**PC 15:0_18:3**

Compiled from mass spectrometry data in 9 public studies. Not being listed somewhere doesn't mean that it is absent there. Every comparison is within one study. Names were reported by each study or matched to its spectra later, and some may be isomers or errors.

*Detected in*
- liver (Mus musculus) | 2 studies
- aerial parts (Arabidopsis thaliana) | 1 study
- skeletal muscle (Danio rerio) | 1 study
- whole body (Haemonchus contortus) | 1 study
- U2OS cells (Homo sapiens) | 1 study
- MCF-7 cells (Homo sapiens) | 1 study
- A549 cells (Homo sapiens) | 1 study
- RCC4 cells (Homo sapiens) | 1 study
- aerial parts (Oryza sativa) | 1 study
- aerial parts (Solanum melongena) | 1 study